Primary metabolites in Honeoye strawberry fruit (Fragaria x ananassa)

Honeoye strawberries from a grocery store were rinsed, chopped, freeze-dried and powdered, then profiled for primary metabolites by derivatization and gas chromatography–time-of-flight mass spectrometry.

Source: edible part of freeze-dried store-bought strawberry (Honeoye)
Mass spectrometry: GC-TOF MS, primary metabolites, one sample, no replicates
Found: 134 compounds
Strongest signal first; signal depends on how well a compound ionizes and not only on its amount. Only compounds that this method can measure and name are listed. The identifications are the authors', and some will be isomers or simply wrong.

Citric acid; Glucose; Fructose; Malic acid; Asparagine; Sucrose; Pyroglutamic acid; Glutamine; Alanine; Dehydroascorbic acid; Aspartic acid; Serine; Citrulline; Phosphate; Trehalose; Palmitic acid; Isocitric acid; Quinic acid; Ornithine.
Ribose; Tyrosine; Glucose 1-phosphate; 4-Aminobutyric acid; Valine; Tryptophan; 3-Cyanoalanine; Ethanolamine; Glycerol; 6-Deoxyglucose; Lysine; Ascorbic acid; Isoleucine; Leucine; Itaconic acid; Threonine; Fumaric acid; Aconitic acid; 1-Kestose.
Glucose 6-phosphate; Adenosine; Putrescine; Catechin; Glyceric acid; Cellobiose; UDP-glucuronic acid; Fucose; Succinic acid; Levoglucosan; Maleic acid; Mucic acid; Methionine; Mannosylglycerate; beta-Sitosterol; beta-Alanine; Glucuronic acid; Glucaric acid; Arabitol.
Glycine; Fructose 6-phosphate; Threonic acid; 2-Pyrrolidinone; Pyrophosphate; Maltose; Arachidic acid; Melibiose; 1,6-Anhydro-D-galactose; Xylitol; N-Acetylmannosamine; Pyruvic acid; Heptadecanoic acid; Myristic acid; Urea; Linoleic acid methyl ester; Linolenic acid; Linoleic acid; Nicotinic acid.
Lyxitol; Glycerol 3-phosphate; Gluconic acid; Pipecolic acid; Phosphoethanolamine; 4-Hydroxybenzoic acid; Gentiobiose; Cysteine; 2-Deoxyerythritol; Hydroquinone; Pentitol; MG 18:0; Uracil; Cinnamic acid; Galactose 6-phosphate; O-Acetylserine; 2,5-Dihydroxypyrazine; Octadecanol; 2-Ketoisocaproic acid.
2-Isopropylmalic acid; Mannonic acid; Maltotriose; Pseudouridine; alpha-Tocopherol; Ribonic acid; Inositol 4-phosphate; Dihydroxyacetone; N-Acetylgalactosamine; MG 16:0; Homoserine; Nicotinamide; Spermidine; 2-Hydroxyglutaric acid; Trisaccharide; Phenylethylamine; Panose; Erythrono-1,4-lactone; Squalene.
Ribulose 5-phosphate; Epicatechin; Arbutin; Salicylic acid; Glycerol 2-phosphate; 5'-Methylthioadenosine; Methylmaleic acid; Erythrose; Guanidinosuccinic acid; 2-Aminoadipic acid; Melezitose; 2,3-Dihydroxybutanoic acid; Uric acid; Hexacosanoic acid; Malonic acid; Guanine; Glutamyl-valine; Palmitoleic acid; Dihydroxymalonic acid.
Coniferin.

Citric and malic acid with glucose, fructose and sucrose dominate, as expected for a ripe berry. Ascorbic acid and its oxidized form dehydroascorbic acid are both present, and catechin represents the flavan-3-ols of the fruit.